PC O-16:0_20:0

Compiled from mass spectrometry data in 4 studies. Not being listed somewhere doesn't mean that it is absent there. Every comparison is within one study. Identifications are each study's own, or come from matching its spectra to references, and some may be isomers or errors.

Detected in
* PANC-1 cells (Homo sapiens) — 1 study
* temporal cortex (Brodmann area 38) (Homo sapiens) — 1 study
* cerebrum (Mus musculus) — 1 study

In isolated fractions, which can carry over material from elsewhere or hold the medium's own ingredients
* frontal cortex, extracellular vesicles (Homo sapiens) — 1 study